**CORO6 (Coronin-6) in Homo sapiens**

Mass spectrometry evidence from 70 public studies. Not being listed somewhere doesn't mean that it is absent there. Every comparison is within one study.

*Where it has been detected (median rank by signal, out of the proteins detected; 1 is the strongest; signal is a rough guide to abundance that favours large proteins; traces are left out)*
  aortic smooth muscle cells: #540 of 5300 (1 study)
  interventricular septum: #630 of 5400 (1 study)
  soleus muscle: #790 of 4700 (2 studies, 440 to 1100)
  skeletal muscle: #610 of 2100 (16 studies, middle half 470 to 700)
  skeletal muscle fibers: #620 of 2200 (7 studies, 310 to 1500)
  type 2 skeletal muscle fibers: #610 of 1900 (1 study)
  type 1 skeletal muscle fibers: #680 of 1900 (1 study)
  iPSC-derived cardiomyocytes: #920 of 3300 (5 studies, 660 to 4300)
  muscle-tendon tissue: #1100 of 3000 (1 study)
  iPSC-derived cardioids: #1500 of 4600 (1 study)
  cardiac organoids: #1700 of 5200 (2 studies, 1400 to 2000)
  heart: #1700 of 4200 (3 studies, 1500 to 2200)
  occipital artery: #1800 of 4200 (1 study)
  left ventricle: #2000 of 5000 (5 studies, 1500 to 2400)
  left atrial appendage: #1400 of 2200 (1 study)
  heart left ventricle: #2200 of 5500 (3 studies, 2100 to 2500)
  HFFF2 cells: #2400 of 6700 (1 study)
  cardiac microtissue: #1700 of 3300 (1 study)
  temporal artery: #2100 of 4200 (1 study)
  right atrium: #2500 of 5200 (2 studies, 2400 to 2500)
  right atrial appendage: #2100 of 3900 (1 study)
  myotubes: #1800 of 2500 (1 study)
  myocardium: #1900 of 2800 (1 study)
  left ventricle myocardium: #1900 of 2800 (1 study)
  left atrium: #2900 of 5300 (1 study)
  HFFF2 cells (Homo sapiens with Human betaherpesvirus 5): #3700 of 6800 (1 study)
  hESC-derived organoids: #3900 of 7200 (1 study)
  PANC-1 cells: #4400 of 8600 (1 study)
  prefrontal cortex: #4400 of 8500 (1 study)
  mesenchymal stem cells: #3800 of 6300 (1 study)
  BT-549 cells: #4300 of 7500 (1 study)
  temporal cortex: #3700 of 5300 (1 study)
  thoracic aorta: #4500 of 6800 (1 study)

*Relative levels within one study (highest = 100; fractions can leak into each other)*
  haematopoietic and lymphoid cancer cell lines 100, breast cancer cell lines 10, soft tissue cancer cell lines 10, upper aerodigestive tract cancer cell lines 9, down to pleura cancer cell lines 4

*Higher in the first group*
  human A431 epidermoid carcinoma cells | gefitinib (48 h) vs untreated, both with control siRNA | 2.2-fold (n=3)
  human iPSC-derived cardiomyocytes | day 60 vs day 5 of maturation, wild type | 88-fold (n=3)
  human iPSC-derived cardiomyocytes | day 60 vs day 5 of maturation, cTnC D65A mutant | 67-fold (n=3)
  immortalized human KM155C25 skeletal muscle satellite cells | differentiation day 1 (24 h) vs proliferating myoblasts (day -1) | 1.8-fold (n=3)
  immortalized human KM155C25 skeletal muscle satellite cells | differentiation day 2 (48 h) vs proliferating myoblasts (day -1) | 2.2-fold (n=3)
  immortalized human KM155C25 skeletal muscle satellite cells | differentiation day 3 (72 h) vs proliferating myoblasts (day -1) | 2.8-fold (n=3)
  immortalized human KM155C25 skeletal muscle satellite cells | differentiation day 4 (96 h) vs proliferating myoblasts (day -1) | 3.2-fold (n=3)
  primary human myotubes differentiated in culture from skeletal muscle myoblasts in serum-free medium | IGF1 supplementation vs none, day 5 of differentiation | 1.9-fold (n=4)
  primary human myotubes differentiated in culture from skeletal muscle myoblasts in serum-free medium | IGF1 supplementation vs none, day 7 of differentiation | 1.8-fold (n=4)
  primary human myotubes differentiated in culture from skeletal muscle myoblasts in serum-free medium | IGF1 supplementation vs none, day 8 of differentiation | 2-fold (n=4)
  primary human myotubes differentiated in culture from skeletal muscle myoblasts in serum-free medium | IGF1 supplementation vs none, day 9 of differentiation | 2.2-fold (n=4); this study has 3 more such comparisons
  human WI-38 fibroblast cells | aging vs control | 3.5-fold

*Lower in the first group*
  brain tissue from human donors | c9+FTLD-TDP vs healthy control | 2.5-fold (n=10)
  in vitro differentiated human SGBS adipocytes | 10 µM TCBPA vs DMSO (8 days) | 2.4-fold (n=4)
  in vitro differentiated human SGBS adipocytes | 10 µM TCBPS vs DMSO (8 days) | quantified only in DMSO 8 days (n=4)
  post-mortem middle temporal lobe grey matter from human donors | early-onset Alzheimer's disease vs age-matched cognitively unimpaired younger controls | 1.6-fold (n=11)

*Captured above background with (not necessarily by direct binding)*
  anti-AAK1 immunoprecipitates from human hTERT RPE1 cells | anti-AAK1 IP from wild-type vs AAK1 knockout cells | 26-fold (n=4)